PF3D7_1146900, Protein YIPF in Plasmodium falciparum

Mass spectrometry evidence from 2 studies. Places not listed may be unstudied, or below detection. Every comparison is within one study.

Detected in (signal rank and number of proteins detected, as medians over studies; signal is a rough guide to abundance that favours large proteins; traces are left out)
- cultured cells: no. 910 of 4200 (1 study)
- gametocytes: no. 1300 of 4700 (1 study)
- asexual blood stage (Plasmodium falciparum with Homo sapiens): no. 3800 of 5900 (1 study)